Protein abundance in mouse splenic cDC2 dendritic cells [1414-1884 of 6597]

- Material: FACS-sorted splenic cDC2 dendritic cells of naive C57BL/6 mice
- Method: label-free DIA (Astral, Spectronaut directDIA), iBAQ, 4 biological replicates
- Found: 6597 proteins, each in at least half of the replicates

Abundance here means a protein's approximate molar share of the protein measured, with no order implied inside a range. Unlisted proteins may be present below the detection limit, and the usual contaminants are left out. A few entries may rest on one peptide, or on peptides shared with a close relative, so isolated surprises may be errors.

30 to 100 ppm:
- Abcb6, ATP-binding cassette sub-family B member 6
- Abi3, ABI gene family member 3
- Abraxas2, BRISC complex subunit Abraxas 2
- Acat2, Acetyl-CoA acetyltransferase, cytosolic
- Acbd3, Golgi resident protein GCP60
- Acp6, Lysophosphatidic acid phosphatase type 6
- Acsl5, Long-chain-fatty-acid--CoA ligase 5
- Adap1, E9ArfGAP with dual PH domains 1
- Add3, Gamma-adducin
- Afg2a, ATPase family gene 2 protein homolog A
- Agk, Acylglycerol kinase, mitochondrial
- Aimp2, Aminoacyl tRNA synthase complex-interacting multifunctional protein 2
- Alad, Delta-aminolevulinic acid dehydratase
- Aldh6a1, Methylmalonate-semialdehyde/malonate-semialdehyde dehydrogenase [acylating], mitochondrial
- Ap2a2, AP-2 complex subunit alpha-2
- Ap3b1, AP-3 complex subunit beta-1
- Ap3m1, AP-3 complex subunit mu-1
- Ap3s1, AP-3 complex subunit sigma-1
- Apool, MICOS complex subunit Mic27
- Arfip1, Arfaptin-1
- Arhgap15, Rho GTPase-activating protein 15
- Arhgap9, Q8Rho GTPase activating protein 9
- Arhgef7, Rho guanine nucleotide exchange factor 7
- Arl1, ADP-ribosylation factor-like protein 1
- Arl6ip1, ADP-ribosylation factor-like protein 6-interacting protein 1
- Arl8b, ADP-ribosylation factor-like protein 8B
- Arpc1a, Actin-related protein 2/3 complex subunit 1A
- Arrb1, Beta-arrestin-1
- As3mt, Arsenite methyltransferase
- Atg7, Ubiquitin-like modifier-activating enzyme ATG7
- Atp5mg, ATP synthase F(0) complex subunit g, mitochondrial
- Atp6v1c1, V-type proton ATPase subunit C 1
- Atp6v1h, V-type proton ATPase subunit H
- Atxn10, Ataxin-10
- Atxn2l, Ataxin-2-like protein
- B4galnt1, Beta-1,4 N-acetylgalactosaminyltransferase 1
- Babam2, BRISC and BRCA1-A complex member 2
- Bag1, BAG family molecular chaperone regulator 1
- Bak1, Bcl-2 homologous antagonist/killer
- Bcl7b, B-cell CLL/lymphoma 7 protein family member B
- Bles03, UPF0696 protein C11orf68 homolog
- Bpnt1, 3'(2'),5'-bisphosphate nucleotidase 1
- Btk, Tyrosine-protein kinase BTK
- Bzw2, eIF5-mimic protein 1
- Cad, Multifunctional protein CAD
- Calhm2, Calcium homeostasis modulator protein 2
- Camk1d, Calcium/calmodulin-dependent protein kinase type 1D
- Cavin2, Caveolae-associated protein 2
- Cbr3, Carbonyl reductase [NADPH] 3
- Ccar2, Cell cycle and apoptosis regulator protein 2
- Ccdc86, Coiled-coil domain-containing protein 86
- Cd2bp2, CD2 antigen cytoplasmic tail-binding protein 2
- Cd36, Platelet glycoprotein 4
- Cd3e, T-cell surface glycoprotein CD3 epsilon chain
- Cd47, Leukocyte surface antigen CD47
- Cdc73, Parafibromin
- Cdk11b, Cyclin-dependent kinase 11B
- Cdkn1b, Cyclin-dependent kinase inhibitor 1B
- Celf1, CUGBP Elav-like family member 1
- Cfdp1, Craniofacial development protein 1
- Chmp2b, Charged multivesicular body protein 2b
- Cisd2, CDGSH iron-sulfur domain-containing protein 2
- Ckap4, Cytoskeleton-associated protein 4
- Cmtr1, Cap-specific mRNA (nucleoside-2'-O-)-methyltransferase 1
- Cnpy4, Protein canopy homolog 4
- Colgalt1, Procollagen galactosyltransferase 1
- Commd2, COMM domain-containing protein 2
- Copg1, Coatomer subunit gamma-1
- Cops3, COP9 signalosome complex subunit 3
- Cops5, COP9 signalosome complex subunit 5
- Coro2a, Coronin-2A
- Cpox, Oxygen-dependent coproporphyrinogen-III oxidase, mitochondrial
- Cpsf2, Cleavage and polyadenylation specificity factor subunit 2
- Cpsf3, Cleavage and polyadenylation specificity factor subunit 3
- Cpsf4, Cleavage and polyadenylation specificity factor subunit 4
- Cpt1a, Carnitine O-palmitoyltransferase 1, liver isoform
- Cpt2, Carnitine O-palmitoyltransferase 2, mitochondrial
- Crip1, Cysteine-rich protein 1
- Cript, Cysteine-rich PDZ-binding protein
- Crnkl1, Crooked neck-like protein 1
- Csnk1a1, Casein kinase I isoform alpha
- Csnk2a2, Casein kinase II subunit alpha'
- Cstf1, Cleavage stimulation factor subunit 1
- Cstf3, Cleavage stimulation factor subunit 3
- Ctcf, Transcriptional repressor CTCF
- Ctnnbl1, Beta-catenin-like protein 1
- Ctps2, CTP synthase 2
- Ctsa, Lysosomal protective protein
- Cutc, Copper homeostasis protein cutC homolog
- Cyfip2, Cytoplasmic FMR1-interacting protein 2
- Ddx19a, ATP-dependent RNA helicase DDX19A
- Ddx42, ATP-dependent RNA helicase DDX42
- Dera, Deoxyribose-phosphate aldolase
- Dglucy, D-glutamate cyclase, mitochondrial
- Dguok, Deoxyguanosine kinase, mitochondrial
- Dnajb1, DnaJ homolog subfamily B member 1
- Dnajc2, DnaJ homolog subfamily C member 2
- Dnajc3, DnaJ homolog subfamily C member 3
- Dnajc7, DnaJ homolog subfamily C member 7
- Dnm1l, Dynamin-1-like protein
- Dnmt1, DNA (cytosine-5)-methyltransferase 1
- Dock10, Dedicator of cytokinesis protein 10
- Dpp4, Dipeptidyl peptidase 4
- Dpysl3, Dihydropyrimidinase-related protein 3
- Drg1, Developmentally-regulated GTP-binding protein 1
- Drg2, Developmentally-regulated GTP-binding protein 2
- Dtymk, Thymidylate kinase
- Dut, Deoxyuridine 5'-triphosphate nucleotidohydrolase
- Eed, Polycomb protein EED
- Eefsec, Selenocysteine-specific elongation factor
- Eif1ax, Eukaryotic translation initiation factor 1A, X-chromosomal
- Eif2a, Eukaryotic translation initiation factor 2A
- Eif4g2, Eukaryotic translation initiation factor 4 gamma 2
- Elk3, ETS domain-containing protein Elk-3
- Eloc, Elongin-C
- Emc7, Endoplasmic reticulum membrane protein complex subunit 7
- Emd, Emerin
- Eml2, Echinoderm microtubule-associated protein-like 2
- Eml3, Echinoderm microtubule-associated protein-like 3
- Enoph1, Enolase-phosphatase E1
- Entpd1, Ectonucleoside triphosphate diphosphohydrolase 1
- Eps15, Epidermal growth factor receptor substrate 15
- Epsti1, Epithelial-stromal interaction protein 1
- Eral1, GTPase Era, mitochondrial
- Ergic1, Endoplasmic reticulum-Golgi intermediate compartment protein 1
- Etfdh, Electron transfer flavoprotein-ubiquinone oxidoreductase, mitochondrial
- Ethe1, Persulfide dioxygenase ETHE1, mitochondrial
- Exosc1, Exosome complex component CSL4
- Exosc2, Exosome complex component RRP4
- Exosc3, Exosome complex component RRP40
- Exosc4, Exosome complex component RRP41
- Exosc5, Exosome complex component RRP46
- Exosc6, Exosome complex component MTR3
- Exosc7, Exosome complex exonuclease RRP42
- Exosc8, Exosome complex component RRP43
- Fabp4, Fatty acid-binding protein, adipocyte
- Fadd, FAS-associated death domain protein
- Faf2, FAS-associated factor 2
- FAM120A, Constitutive coactivator of PPAR-gamma-like protein 1
- Fam162a, Protein FAM162A
- Fam50a, Protein FAM50A
- Fam98b, Protein FAM98B
- Fasn, Fatty acid synthase
- Fgd2, FYVE, RhoGEF and PH domain-containing protein 2
- Fgr, Tyrosine-protein kinase Fgr
- Fkbp11, Peptidyl-prolyl cis-trans isomerase FKBP11
- Fnta, Protein farnesyltransferase/geranylgeranyltransferase type-1 subunit alpha
- Fyn, Tyrosine-protein kinase Fyn
- G3bp2, Ras GTPase-activating protein-binding protein 2
- Gcat, 2-amino-3-ketobutyrate coenzyme A ligase, mitochondrial
- Gda, Guanine deaminase
- Gimap1, GTPase IMAP family member 1
- Gls, Glutaminase kidney isoform, mitochondrial
- Gltp, Glycolipid transfer protein
- Glul, Glutamine synthetase
- Gm2a, Ganglioside GM2 activator
- Gmpr2, GMP reductase 2
- Gnl1, Guanine nucleotide-binding protein-like 1
- Gnpda2, Glucosamine-6-phosphate deaminase 2
- Gns, N-acetylglucosamine-6-sulfatase
- Gorasp2, Golgi reassembly-stacking protein 2
- Gosr2, Golgi SNAP receptor complex member 2
- Gsdma, Gasdermin-A
- Gspt2, Eukaryotic peptide chain release factor GTP-binding subunit ERF3B
- Gstp1, Glutathione S-transferase P 1
- Gtpbp1, GTP-binding protein 1
- Gusb, Beta-glucuronidase
- Gyg1, Glycogenin-1
- Haao, 3-hydroxyanthranilate 3,4-dioxygenase
- Hacd3, Very-long-chain (3R)-3-hydroxyacyl-CoA dehydratase 3
- Hdgfl2, Hepatoma-derived growth factor-related protein 2
- Hdhd2, Haloacid dehalogenase-like hydrolase domain-containing protein 2
- Hibch, 3-hydroxyisobutyryl-CoA hydrolase, mitochondrial
- Hk2, Hexokinase-2
- Hk3, Hexokinase-3
- Hpf1, Histone PARylation factor 1
- Hsd17b13, 17-beta-hydroxysteroid dehydrogenase 13
- Hsdl1, Inactive hydroxysteroid dehydrogenase-like protein 1
- Hspa14, Heat shock 70 kDa protein 14
- Hspa1b, Heat shock 70 kDa protein 1B
- Hspe1, 10 kDa heat shock protein, mitochondrial
- Iah1, Isoamyl acetate-hydrolyzing esterase 1 homolog
- Iars1, Isoleucine--tRNA ligase, cytoplasmic
- Ide, Insulin-degrading enzyme
- Ifitm3, Interferon-induced transmembrane protein 3
- Igbp1, Immunoglobulin-binding protein 1
- IGHG3, A0A4E9IgG3
- Igtp, Immunity-related GTPase family M protein 3
- Ilkap, Integrin-linked kinase-associated serine/threonine phosphatase 2C
- Impa2, Inositol monophosphatase 2
- Ipo7, Importin-7
- Iqgap2, Ras GTPase-activating-like protein IQGAP2
- Irak4, Interleukin-1 receptor-associated kinase 4
- Irf2bp2, Interferon regulatory factor 2-binding protein 2
- Irf5, Interferon regulatory factor 5
- Irgm1, Immunity-related GTPase family M protein 1
- Isg20, Interferon-stimulated gene 20 kDa protein
- Itgad, Integrin alpha-D
- Itgb1, Integrin beta-1
- Jpt1, Jupiter microtubule associated homolog 1
- Jpt2, Jupiter microtubule associated homolog 2
- Kbtbd11, Kelch repeat and BTB domain-containing protein 11
- Kpna3, Importin subunit alpha-4
- Lactb, Serine beta-lactamase-like protein LACTB, mitochondrial
- Lamp1, Lysosome-associated membrane glycoprotein 1
- Lamtor1, Ragulator complex protein LAMTOR1
- Larp7, La-related protein 7
- Lars1, Leucine--tRNA ligase, cytoplasmic
- Ldhb, L-lactate dehydrogenase B chain
- Lgmn, Legumain
- Lnpep, Leucyl-cystinyl aminopeptidase
- Lonp1, Lon protease homolog, mitochondrial
- Lpxn, Leupaxin
- Lrch1, Leucine-rich repeat and calponin homology domain-containing protein 1
- Lrch4, Leucine-rich repeat and calponin homology domain-containing protein 4
- Lrpprc, Leucine-rich PPR motif-containing protein, mitochondrial
- Lrrfip1, Leucine-rich repeat flightless-interacting protein 1
- Lsm14a, Protein LSM14 homolog A
- Lsm3, U6 snRNA-associated Sm-like protein LSm3
- Lyrm4, LYR motif-containing protein 4
- Lyz1, Lysozyme C-1
- Macroh2a2, Core histone macro-H2A.2
- Map1lc3b, Microtubule-associated protein 1 light chain 3 beta
- Map2k3, Dual specificity mitogen-activated protein kinase kinase 3
- Map4k1, Mitogen-activated protein kinase kinase kinase kinase 1
- Mapkapk3, MAP kinase-activated protein kinase 3
- Mcpt8, Mast cell protease 8
- Mix23, Protein MIX23
- Mmp9, Matrix metalloproteinase-9
- Mob3a, MOB kinase activator 3A
- Morf4l1, Mortality factor 4-like protein 1
- Mpst, 3-mercaptopyruvate sulfurtransferase
- Mrps23, Small ribosomal subunit protein mS23
- Mrps25, Small ribosomal subunit protein mS25
- Msh2, DNA mismatch repair protein Msh2
- Mthfs, 5-formyltetrahydrofolate cyclo-ligase
- Mtrex, Exosome RNA helicase MTR4
- Myadm, Myeloid-associated differentiation marker
- Myo1c, Unconventional myosin-Ic
- Myo1e, Unconventional myosin-Ie
- Naa15, N-alpha-acetyltransferase 15, NatA auxiliary subunit
- Nae1, NEDD8-activating enzyme E1 regulatory subunit
- Nagk, N-acetyl-D-glucosamine kinase
- Napg, Gamma-soluble NSF attachment protein
- Ncald, Neurocalcin-delta
- Ncbp1, Nuclear cap-binding protein subunit 1
- Nccrp1, F-box only protein 50
- Nckap1l, Nck-associated protein 1-like
- Ncoa5, Nuclear receptor coactivator 5
- Ndufa11, NADH dehydrogenase [ubiquinone] 1 alpha subcomplex subunit 11
- Ndufa13, NADH dehydrogenase [ubiquinone] 1 alpha subcomplex subunit 13
- Ndufa7, NADH dehydrogenase [ubiquinone] 1 alpha subcomplex subunit 7
- Ndufb4, NADH dehydrogenase [ubiquinone] 1 beta subcomplex subunit 4
- Nedd4, E3 ubiquitin-protein ligase NEDD4
- Nemf, Ribosome quality control complex subunit NEMF
- Nfatc2, Nuclear factor of activated T-cells, cytoplasmic 2
- Nfyc, Nuclear transcription factor Y subunit gamma
- Nip7, 60S ribosome subunit biogenesis protein NIP7 homolog
- Nipsnap1, Protein NipSnap homolog 1
- Nit1, Deaminated glutathione amidase
- Nit2, Omega-amidase NIT2
- Nlrx1, NLR family member X1
- Nme3, Nucleoside diphosphate kinase 3
- Nolc1, Nucleolar and coiled-body phosphoprotein 1
- Nop2, 28S rRNA (cytosine-C(5))-methyltransferase
- Nploc4, Nuclear protein localization protein 4 homolog
- Npm3, Nucleoplasmin-3
- Nras, GTPase NRas
- Nrbp1, Nuclear receptor-binding protein
- Nrdc, Nardilysin
- Nt5c3a, Cytosolic 5'-nucleotidase 3A
- Nub1, NEDD8 ultimate buster 1
- Nubp2, Cytosolic Fe-S cluster assembly factor NUBP2
- Nucb2, Nucleobindin-2
- Nudt16, U8 snoRNA-decapping enzyme
- Nup50, Nuclear pore complex protein Nup50
- Nup54, Nuclear pore complex protein Nup54
- Oard1, ADP-ribose glycohydrolase OARD1
- Osgep, tRNA N6-adenosine threonylcarbamoyltransferase
- P04945, Ig kappa chain V-VI region NQ2-6.1
- P06330, Ig heavy chain V region AC38 205.12
- Papola, Poly(A) polymerase alpha
- Parp3, Protein mono-ADP-ribosyltransferase PARP3
- Pcca, Propionyl-CoA carboxylase alpha chain, mitochondrial
- Pcyt1a, Choline-phosphate cytidylyltransferase A
- Pdcl3, Phosducin-like protein 3
- Pdlim5, PDZ and LIM domain protein 5
- Pea15, Astrocytic phosphoprotein PEA-15
- Pf4, Platelet factor 4
- Pfas, Phosphoribosylformylglycinamidine synthase
- Pgrmc1, Membrane-associated progesterone receptor component 1
- Pgrmc2, Membrane-associated progesterone receptor component 2
- Picalm, Phosphatidylinositol-binding clathrin assembly protein
- Pik3ap1, Phosphoinositide 3-kinase adapter protein 1
- Pik3r1, Phosphatidylinositol 3-kinase regulatory subunit alpha
- Pin1, Peptidyl-prolyl cis-trans isomerase NIMA-interacting 1
- Pkn1, Serine/threonine-protein kinase N1
- Pla2g15, Lysosomal phospholipase A and acyltransferase
- Plekhf2, Pleckstrin homology domain-containing family F member 2
- Plin3, Perilipin-3
- Pmpca, Mitochondrial-processing peptidase subunit alpha
- Pnliprp1, Inactive pancreatic lipase-related protein 1
- Pold1, DNA polymerase delta catalytic subunit
- Pold2, DNA polymerase delta subunit 2
- Pole3, DNA polymerase epsilon subunit 3
- Polr2a, DNA-directed RNA polymerase II subunit RPB1
- Polr2b, DNA-directed RNA polymerase II subunit RPB2
- Polr2d, DNA-directed RNA polymerase II subunit RPB4
- Polr2h, DNA-directed RNA polymerases I, II, and III subunit RPABC3
- Ppie, Peptidyl-prolyl cis-trans isomerase E
- Ppil4, Peptidyl-prolyl cis-trans isomerase-like 4
- Ppm1b, Protein phosphatase 1B
- Ppme1, Protein phosphatase methylesterase 1
- Ppp1r12a, Protein phosphatase 1 regulatory subunit 12A
- Ppp1r2, Protein phosphatase inhibitor 2
- Ppp2r2a, Serine/threonine-protein phosphatase 2A 55 kDa regulatory subunit B alpha isoform
- Ppp4c, Serine/threonine-protein phosphatase 4 catalytic subunit
- Ppp6r1, Serine/threonine-protein phosphatase 6 regulatory subunit 1
- Prcp, Lysosomal Pro-X carboxypeptidase
- Prkra, Interferon-inducible double-stranded RNA-dependent protein kinase activator A
- Prpf3, U4/U6 small nuclear ribonucleoprotein Prp3
- Prpf4, U4/U6 small nuclear ribonucleoprotein Prp4
- Prpf6, Pre-mRNA-processing factor 6
- Prps2, Ribose-phosphate pyrophosphokinase 2
- Prpsap1, Phosphoribosyl pyrophosphate synthase-associated protein 1
- Prrc1, Protein PRRC1
- Prxl2b, Prostamide/prostaglandin F synthase
- Psmb5, Proteasome subunit beta type-5
- Psmb6, Proteasome subunit beta type-6
- Psmd9, 26S proteasome non-ATPase regulatory subunit 9
- Psmf1, Proteasome inhibitor PI31 subunit
- Ptgr1, Prostaglandin reductase 1
- Ptgr2, Prostaglandin reductase 2
- Ptgr3, Prostaglandin reductase-3
- Ptgs1, Prostaglandin G/H synthase 1
- Ptk2b, Protein-tyrosine kinase 2-beta
- Ptpn11, Tyrosine-protein phosphatase non-receptor type 11
- Pum3, Pumilio homolog 3
- Pycr3, Pyrroline-5-carboxylate reductase 3
- Pygm, Glycogen phosphorylase, muscle form
- Q3TQI7, Splicing factor C9orf78 homolog
- Rab4b, Ras-related protein Rab-4B
- Rabep2, Rab GTPase-binding effector protein 2
- Rae1, mRNA export factor
- Rassf4, Ras association domain-containing protein 4
- Rbm12, RNA-binding protein 12
- Rbm22, Pre-mRNA-splicing factor RBM22
- Rbm42, RNA-binding protein 42
- Rbmxl1, RNA binding motif protein, X-linked-like-1
- Rbx1, E3 ubiquitin-protein ligase RBX1
- Rcn2, Reticulocalbin-2
- Rcsd1, CapZ-interacting protein
- Reep5, Receptor expression-enhancing protein 5
- Relb, Transcription factor RelB
- Rer1, Protein RER1
- Rfc2, Replication factor C subunit 2
- Rfc3, Replication factor C subunit 3
- Rfc5, Replication factor C subunit 5
- Rheb, GTP-binding protein Rheb
- Riox2, Ribosomal oxygenase 2
- Rnase1, Ribonuclease pancreatic
- Rnaseh2b, Ribonuclease H2 subunit B
- Rpap1, RNA polymerase II-associated protein 1
- Rpp30, Ribonuclease P protein subunit p30
- Rps19bp1, Active regulator of SIRT1
- Rps6ka1, Ribosomal protein S6 kinase alpha-1
- Rragc, Ras-related GTP-binding protein C
- Rras, Ras-related protein R-Ras
- Rtn1, Reticulon-1
- Rufy1, RUN and FYVE domain-containing protein 1
- Runx3, Runt-related transcription factor 3
- S100a16, Protein S100-A16
- Samm50, Sorting and assembly machinery component 50 homolog
- Scfd1, Sec1 family domain-containing protein 1
- Scly, Selenocysteine lyase
- Scpep1, Retinoid-inducible serine carboxypeptidase
- Sdcbp, Syntenin-1
- Sdf2l1, Stromal cell-derived factor 2-like protein 1
- Sdhc, Succinate dehydrogenase cytochrome b560 subunit, mitochondrial
- Sec13, Protein SEC13 homolog
- Sec23a, Protein transport protein Sec23A
- Sec24c, G3Sec24 related gene family, member C (S. cerevisiae)
- Sec61b, Protein transport protein Sec61 subunit beta
- Sec62, Translocation protein SEC62
- Selenbp1, Methanethiol oxidase
- Serpinb9, Leukocyte elastase inhibitor
- Sfn, 14-3-3 protein sigma
- Sgta, Small glutamine-rich tetratricopeptide repeat-containing protein alpha
- Sh3gl1, Endophilin-A2
- Sipa1, Signal-induced proliferation-associated protein 1
- Skic8, Superkiller complex protein 8
- Slc25a1, Tricarboxylate transport protein, mitochondrial
- Slc25a24, Mitochondrial adenyl nucleotide antiporter SLC25A24
- Slc3a2, Amino acid transporter heavy chain SLC3A2
- Slc44a2, Choline transporter-like protein 2
- Smarca2, SWI/SNF-related matrix-associated actin-dependent regulator of chromatin subfamily A member 2
- Smc2, Structural maintenance of chromosomes protein 2
- Snap23, Synaptosomal-associated protein 23
- Snf8, Vacuolar-sorting protein SNF8
- Snrnp27, U4/U6.U5 small nuclear ribonucleoprotein 27 kDa protein
- Snu13, NHP2-like protein 1
- Snx12, Sorting nexin-12
- Snx20, Sorting nexin-20
- Sord, Sorbitol dehydrogenase
- Spag7, Sperm-associated antigen 7
- Spg21, Maspardin
- Spi1, Transcription factor PU.1
- Spr, Sepiapterin reductase
- Sra1, Steroid receptor RNA activator 1
- Srp54, Signal recognition particle subunit SRP54
- Srrm2, Serine/arginine repetitive matrix protein 2
- Ssu72, RNA polymerase II subunit A C-terminal domain phosphatase SSU72
- Stap1, Signal-transducing adaptor protein 1
- Stat6, Signal transducer and transcription activator 6
- Stk17b, Serine/threonine-protein kinase 17B
- Strn, Striatin
- Stt3a, Dolichyl-diphosphooligosaccharide--protein glycosyltransferase subunit STT3A
- Syf2, Pre-mRNA-splicing factor SYF2
- Syngr2, Synaptogyrin-2
- Sypl1, Synaptophysin-like protein 1
- Tbc1d15, TBC1 domain family member 15
- Tbcb, Tubulin-folding cofactor B
- Tbl1xr1, F-box-like/WD repeat-containing protein TBL1XR1
- Thbs1, Thrombospondin-1
- Them6, Protein THEM6
- Thoc6, THO complex subunit 6 homolog
- Thumpd3, tRNA (guanine(6)-N(2))-methyltransferase THUMP3
- Thyn1, Thymocyte nuclear protein 1
- Tia1, Cytotoxic granule associated RNA binding protein TIA1
- Timm44, Mitochondrial import inner membrane translocase subunit TIM44
- Tipin, TIMELESS-interacting protein
- Tm9sf2, Transmembrane 9 superfamily member 2
- Tm9sf3, Transmembrane 9 superfamily member 3
- Tmco1, Calcium load-activated calcium channel
- Tmem33, Transmembrane protein 33
- Tmt1a, Q8C6Methyltransferase like 7A1
- Tmx1, Thioredoxin-related transmembrane protein 1
- Tomm40, Mitochondrial import receptor subunit TOM40 homolog
- Tomm70, Mitochondrial import receptor subunit TOM70
- Tpp1, Tripeptidyl-peptidase 1
- Tpp2, Tripeptidyl-peptidase 2
- Tpr, Nucleoprotein TPR
- Trappc5, Trafficking protein particle complex subunit 5
- Trim25, E3 ubiquitin/ISG15 ligase TRIM25
- Trnt1, CCA tRNA nucleotidyltransferase 1, mitochondrial
- Tsfm, Elongation factor Ts, mitochondrial
- Tsr2, Pre-rRNA-processing protein TSR2 homolog
- Ttll12, Tubulin--tyrosine ligase-like protein 12
- Tuba3a, Tubulin alpha-3 chain
- Tubb1, Tubulin beta-1 chain
- Twf1, Twinfilin-1
- Uba6, Ubiquitin-like modifier-activating enzyme 6
- Uba7, Ubiquitin-like modifier-activating enzyme 7
- Ube2h, Ubiquitin-conjugating enzyme E2 H
- Ubqln2, Ubiquilin-2
- Uck1, Uridine-cytidine kinase 1
- Ufc1, Ubiquitin-fold modifier-conjugating enzyme 1
- Unc93b1, Protein unc-93 homolog B1
- Upf1, Regulator of nonsense transcripts 1
- Uqcrb, Cytochrome b-c1 complex subunit 7
- Uqcrq, Cytochrome b-c1 complex subunit 8
- Vac14, Protein VAC14 homolog
- Vapb, Vesicle-associated membrane protein-associated protein B
- Vps36, Vacuolar protein-sorting-associated protein 36
- Vti1b, Vesicle transport through interaction with t-SNAREs homolog 1B
- Wbp11, WW domain-binding protein 11
- Wdr82, WD repeat-containing protein 82
- Xpnpep1, Xaa-Pro aminopeptidase 1
- Zc3h15, Zinc finger CCCH domain-containing protein 15
- Znf512, Zinc finger protein 512
- Zranb2, Zinc finger Ran-binding domain-containing protein 2